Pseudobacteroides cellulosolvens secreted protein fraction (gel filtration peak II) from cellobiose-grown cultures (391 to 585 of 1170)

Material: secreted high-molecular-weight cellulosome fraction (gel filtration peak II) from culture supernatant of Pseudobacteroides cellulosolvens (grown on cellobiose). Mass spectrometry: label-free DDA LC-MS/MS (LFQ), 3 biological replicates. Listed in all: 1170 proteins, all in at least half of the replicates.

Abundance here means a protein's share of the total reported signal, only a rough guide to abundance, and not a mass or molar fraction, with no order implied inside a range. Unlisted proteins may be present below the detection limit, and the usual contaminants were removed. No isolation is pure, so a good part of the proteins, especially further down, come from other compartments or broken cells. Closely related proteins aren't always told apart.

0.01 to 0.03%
gene,protein_id,protein
adk,A0A0L6JN65,Adenylate kinase
argB,A0A0L6JNG8,Acetylglutamate kinase
argJ,A0A0L6JMQ4,Arginine biosynthesis bifunctional protein ArgJ
aroC,A0A0L6JK58,Chorismate synthase
atpA,A0A0L6JS27,ATP synthase subunit alpha
atpD,A0A0L6JRU5,ATP synthase subunit beta
Bccel_0020,A0A0L6JGB5,Lecithin:cholesterol acyltransferase
Bccel_0120,A0A0L6JGM2,Putative homoserine kinase
Bccel_0126,A0A0L6JGN3,3-methyl-2-oxobutanoate dehydrogenase (Ferredoxin)
Bccel_0127,A0A0L6JGP6,2-oxoglutarate synthase
Bccel_0154,A0A0L6JHE5,Lipoprotein
Bccel_0187,A0A0L6JGU8,Uncharacterized protein
Bccel_0188,A0A0L6JGC9,Peptidase M16 domain protein
Bccel_0189,A0A0L6JHI0,Peptidase M16 domain protein
Bccel_0294,A0A0L6JHS1,NUDIX hydrolase
Bccel_0335,A0A0L6JH74,Cellulosome anchoring protein cohesin region
Bccel_0385,A0A0L6JHC5,Cupin 2 conserved barrel domain protein
Bccel_0386,A0A0L6JHC8,Glycoside hydrolase family 5
Bccel_0455,A0A0L6JHL4,Barwin-related endoglucanase
Bccel_0484,A0A0L6JIF0,Phospho-2-dehydro-3-deoxyheptonate aldolase
Bccel_0527,A0A0L6JHU2,Dockerin domain-containing protein
Bccel_0554,A0A0L6JHU9,Copper amine oxidase-like domain-containing protein
Bccel_0651,A0A0L6JHR0,DUF7507 domain-containing protein
Bccel_0661,A0A0L6JHS4,(FeFe)-hydrogenase H-cluster maturation GTPase HydF
Bccel_0669,A0A0L6JI49,UPF0109 protein Bccel_0669
Bccel_0690,A0A0L6JI86,Glycoside hydrolase family 8
Bccel_0699,A0A0L6JI75,SpoIID/LytB domain protein
Bccel_0720,A0A0L6JIA8,S-layer domain-containing protein
Bccel_0787,A0A0L6JJC6,Gingipain domain-containing protein
Bccel_0816,A0A0L6JI76,Dockerin domain-containing protein
Bccel_0849,A0A0L6JIL9,S-layer domain-containing protein
Bccel_0866,A0A0L6JIC0,Dockerin domain-containing protein
Bccel_0895,Q6UB36,"Cellulose 1,4-beta-cellobiosidase"
Bccel_0917,A0A0L6JJV7,"Mannan endo-1,4-beta-mannosidase"
Bccel_0922,A0A0L6JJW6,Spore coat protein CotH
Bccel_0983,A0A0L6JJ69,Uncharacterized protein
Bccel_1026,A0A0L6JIU5,Cellulosome anchoring protein cohesin region
Bccel_1240,A0A0L6JJR2,Acriflavin resistance protein
Bccel_1286,A0A0L6JJT5,Dockerin domain-containing protein
Bccel_1292,A0A0L6JJV6,S-layer domain-containing protein
Bccel_1317,A0A0L6JJX9,DUF177 domain-containing protein
Bccel_1326,A0A0L6JJX3,Homocysteine biosynthesis enzyme sulfur-incorporation domain-containing protein
Bccel_1332,A0A0L6JJZ0,Amino acid-binding ACT domain-containing protein
Bccel_1335,A0A0L6JK29,Indolepyruvate ferredoxin oxidoreductase
Bccel_1336,A0A0L6JJY1,Indolepyruvate ferredoxin oxidoreductase
Bccel_1363,A0A0L6JJP5,PKD domain containing protein
Bccel_1365,A0A0L6JK59,Regulator of chromosome condensation RCC1
Bccel_1389,A0A0L6JL62,Aconitate hydratase domain-containing protein
Bccel_1424,A0A0L6JLA2,Tellurite resistance TerB
Bccel_1540,A0A0L6JKP0,M18 family aminopeptidase
Bccel_1672,A0A0L6JKX0,Dockerin domain-containing protein
Bccel_1698,A0A0L6JKT2,Peptidase U32
Bccel_1743,A0A0L6JL67,"Glucuronoarabinoxylan endo-1,4-beta-xylanase"
Bccel_1770,A0A0L6JL82,Ricin B lectin
Bccel_1915,A0A0L6JLL2,Dockerin domain-containing protein
Bccel_1946,A0A0L6JLH8,Saccharopine dehydrogenase
Bccel_1950,A0A0L6JLQ7,Cellulase
Bccel_1951,A0A0L6JLI3,Dockerin domain-containing protein
Bccel_2004,A0A0L6JLV4,DUF4380 domain-containing protein
Bccel_2008,A0A0L6JLV6,Extracellular solute-binding protein family 1
Bccel_2082,A0A0L6JN74,Bacterial EndoU nuclease domain-containing protein
Bccel_2113,A0A0L6JM66,Sialate O-acetylesterase
Bccel_2141,A0A0L6JM50,Ferritin
Bccel_2219,A0A0L6JMF5,Ig-like domain-containing protein
Bccel_2229,A0A0L6JMG5,"6-deoxyerythronolide-B synthase, 3-oxoacyl-(Acyl-carrier-protein) reductase"
Bccel_2233,A0A0L6JMI2,Acyl carrier protein familyprotein
Bccel_2264,A0A0L6JMK2,DivIVA domain-containing protein
Bccel_2291,A0A0L6JMK4,Phosphoribulokinase/uridine kinase
Bccel_2294,A0A0L6JMN2,SEC-C motif domain protein
Bccel_2295,A0A0L6JMP0,NAD+ synthetase
Bccel_2330,A0A0L6JMS4,Copper amine oxidase-like domain-containing protein
Bccel_2331,A0A0L6JMP3,Uncharacterized protein
Bccel_2332,A0A0L6JNX1,Beta and gamma crystallin
Bccel_2361,A0A0L6JMS2,PRC-barrel domain protein
Bccel_2408,A0A0L6JMX9,Amidohydrolase-related domain-containing protein
Bccel_2416,A0A0L6JMY1,Anti-sigma factor antagonist
Bccel_2430,A0A0L6JP71,PSP1 domain protein
Bccel_2492,A0A0L6JN81,"Mannan endo-1,4-beta-mannosidase, Cellulase"
Bccel_2495,A0A0L6JPE4,NADP-dependent oxidoreductase domain containing protein
Bccel_2601,A0A0L6JNM1,Flagellar basal body protein
Bccel_2629,A0A0L6JNH3,Ornithine carbamoyltransferase
Bccel_2724,A0A0L6JNV0,Dockerin domain-containing protein
Bccel_2732,A0A0L6JNQ3,"Cellulose 1,4-beta-cellobiosidase"
Bccel_2734,A0A0L6JNV8,Glycoside hydrolase family 9
Bccel_2757,A0A0L6JNR9,Copper amine oxidase-like domain-containing protein
Bccel_2814,A0A0L6JP36,Thioredoxin-disulfide reductase
Bccel_2819,A0A0L6JP41,S-layer domain-containing protein
Bccel_2981,A0A0L6JPV8,Uncharacterized protein
Bccel_2999,A0A0L6JPM8,Nuclease SbcCD subunit C
Bccel_3047,A0A0L6JPL6,S-layer domain-containing protein
Bccel_3215,A0A0L6JQ79,Uncharacterized protein
Bccel_3216,A0A0L6JQH7,RHS repeat-associated core domain containing protein-containing protein
Bccel_3230,A0A0L6JQ93,Dockerin type 1 protein
Bccel_3317,A0A0L6JQD0,Sulfate adenylyltransferase
Bccel_3403,A0A0L6JRW1,Serine/threonine protein kinase with PASTA sensor(S)
Bccel_3452,A0A0L6JQW0,Cellulosome anchoring protein cohesin region
Bccel_3474,A0A0L6JRA5,Uncharacterized protein
Bccel_3483,A0A0L6JR04,Type II secretion system protein E
Bccel_3511,A0A0L6JS74,Histidine triad (HIT) protein
Bccel_3573,A0A0L6JR85,DinB family protein
Bccel_3586,A0A0L6JSC4,"Cell wall assembly/cell proliferation coordinating protein, KNR4-like protein"
Bccel_3615,A0A0L6JR75,Glucanase
Bccel_3618,A0A0L6JRE0,"Cellulose 1,4-beta-cellobiosidase"
Bccel_3690,A0A0L6JRE4,Aldehyde ferredoxin oxidoreductase
Bccel_3691,A0A0L6JSL7,"4Fe-4S ferredoxin, iron-sulpur binding domain-containing protein"
Bccel_3692,A0A0L6JRK8,Aminotransferase
Bccel_3704,A0A0L6JRV6,Peptidyl-prolyl cis-trans isomerase
Bccel_3707,A0A0L6JRM4,"Transcriptional regulator, XRE family with cupin 2 sensor"
Bccel_3757,A0A0L6JRS1,Uncharacterized protein
Bccel_3758,A0A0L6JRV4,Uncharacterized protein
Bccel_3792,A0A0L6JRV3,UDP-N-acetylglucosamine 2-epimerase
Bccel_3840,A0A0L6JRU7,"Hydro-lyase, Fe-S type, tartrate/fumarate subfamily, alpha subunit"
Bccel_3919,A0A0L6JSD9,Single-stranded DNA-binding protein
Bccel_3928,A0A0L6JSG5,Carbohydrate-binding CenC domain protein
Bccel_3931,A0A0L6JTB5,Oligoendopeptidase F
Bccel_3972,A0A0L6JSD7,"Extracellular repeat protein, HAF family"
Bccel_3997,A0A0L6JSF8,"Transcriptional repressor, LexA family"
Bccel_4005,A0A0L6JSD2,Iron-only hydrogenase system regulator
Bccel_4009,A0A0L6JSQ8,Glycoside hydrolase family 3 domain protein
Bccel_4119,A0A0L6JT29,"Glutamate synthase (NADPH), homotetrameric"
Bccel_4153,A0A0L6JT53,Uncharacterized protein
Bccel_4213,A0A0L6JTA7,4Fe4S-binding SPASM domain containing protein
Bccel_4414,A0A0L6JTY5,Acetolactate synthase
Bccel_4419,A0A0L6JTZ0,DUF4340 domain-containing protein
Bccel_4439,A0A0L6JU11,Copper amine oxidase-like domain-containing protein
Bccel_4445,A0A0L6JTJ4,Extracellular solute-binding protein family 1
Bccel_4498,A0A0L6JU40,Glycoside hydrolase family 5
Bccel_4575,A0A0L6JTY3,Protein tyrosine phosphatase
Bccel_4707,A0A0L6JUD5,S-layer domain-containing protein
Bccel_4768,A0A0L6JUU9,Fn3 associated repeat containing protein
Bccel_4836,A0A0L6JVU9,Disaggregatase family-1 protein
Bccel_4923,A0A0L6JV91,Dockerin domain-containing protein
Bccel_4927,A0A0L6JUZ6,Glucose-1-phosphate thymidylyltransferase
Bccel_4938,A0A0L6JVA8,Lipoprotein
Bccel_4963,A0A0L6JVD6,"Proteinase inhibitor I42, chagasin"
Bccel_4972,A0A0L6JV61,Dockerin domain-containing protein
Bccel_5018,A0A0L6JV71,DNA polymerase III subunit beta
Bccel_5031,A0A0L6JVL9,S-layer domain-containing protein
Bccel_5039,A0A0L6JWG7,Stress protein
Bccel_5076,A0A0L6JVQ6,S-layer domain-containing protein
Bccel_5180,A0A0L6JVP1,Copper amine oxidase-like domain-containing protein
Bccel_5314,A0A0L6JX66,Transglutaminase domain-containing protein
Bccel_5354,A0A0L6JXA3,Fibronectin type III domain protein
Bccel_5381,A0A0L6JWH9,S-layer domain-containing protein
Bccel_5397,A0A0L6JWY8,Leucine rich repeat 5
Bccel_5402,A0A0L6JWZ5,Thermitase
Bccel_5442,A0A0L6JX41,Copper amine oxidase-like domain-containing protein
Bccel_5609,A0A0L6JX69,APHP domain protein
Bccel_5617,A0A0L6JY09,Glycoside hydrolase family 43
Bccel_5631,A0A0L6JWX3,Uncharacterized protein
Bccel_5658,A0A0L6JX00,Glutamine synthetase
Bccel_5659,A0A0L6JXB1,Anti-sigma factor antagonist
Bccel_5679,A0A0L6JXC8,Probable transcriptional regulatory protein Bccel_5679
Bccel_5699,A0A0L6JXE6,APHP domain protein
Bccel_5744,A0A0L6JXJ0,Forkhead-associated protein
Bccel_5797,A0A0L6JYH8,Uncharacterized protein
Bccel_5882,A0A0L6JYR0,Extracellular solute-binding protein family 1
ddl,A0A0L6JRN3,D-alanine--D-alanine ligase
der,A0A0L6JKZ3,GTPase Der
fhs,A0A0L6JVH9,Formate--tetrahydrofolate ligase
ftsY,A0A0L6JJ51,Signal recognition particle receptor FtsY
glgB,A0A0L6JNY4,"1,4-alpha-glucan branching enzyme GlgB"
gpsA,A0A0L6JJX4,Glycerol-3-phosphate dehydrogenase
hisA,A0A0L6JTM5,1-(5-phosphoribosyl)-5-[(5-phosphoribosylamino)methylideneamino] imidazole-4-carboxamide isomerase
hisD,A0A0L6JTM9,Histidinol dehydrogenase
hisZ,A0A0L6JSU3,ATP phosphoribosyltransferase regulatory subunit
infB,A0A0L6JGS3,Translation initiation factor IF-2
ligA,A0A0L6JHZ8,DNA ligase
metA,A0A0L6JLR1,Homoserine O-succinyltransferase
murD,A0A0L6JKC3,UDP-N-acetylmuramoylalanine--D-glutamate ligase
nusA,A0A0L6JGT8,Transcription termination/antitermination protein NusA
panB,A0A0L6JI84,3-methyl-2-oxobutanoate hydroxymethyltransferase
proS,A0A0L6JW98,Proline--tRNA ligase
purA,A0A0L6JS70,Adenylosuccinate synthetase
purF,A0A0L6JMJ1,Amidophosphoribosyltransferase
purM,A0A0L6JMI4,Phosphoribosylformylglycinamidine cyclo-ligase
pyrB,A0A0L6JKZ1,Aspartate carbamoyltransferase
pyrG,A0A0L6JWY1,CTP synthase
recA,A0A0L6JK85,Protein RecA
ribB,A0A0L6JRL8,"3,4-dihydroxy-2-butanone 4-phosphate synthase"
rnj,A0A0L6JG18,Ribonuclease J
rplD,A0A0L6JNF2,50S ribosomal protein L4
rplP,A0A0L6JNB1,50S ribosomal protein L16
rplQ,A0A0L6JPE9,50S ribosomal protein L17
rplX,A0A0L6JNE6,50S ribosomal protein L24
rpmB,A0A0L6JL94,50S ribosomal protein L28
rpmG,A0A0L6JTT1,50S ribosomal protein L33
rpsF,A0A0L6JS24,30S ribosomal protein S6
rpsG,A0A0L6JTI2,30S ribosomal protein S7
rpsO,A0A0L6JHE2,30S ribosomal protein S15
rpsQ,A0A0L6JPG8,30S ribosomal protein S17
rpsR,A0A0L6JSF2,30S ribosomal protein S18
rpsU,A0A0L6JR39,30S ribosomal protein S21
serS,A0A0L6JV80,Serine--tRNA ligase
upp,A0A0L6JRQ3,Uracil phosphoribosyltransferase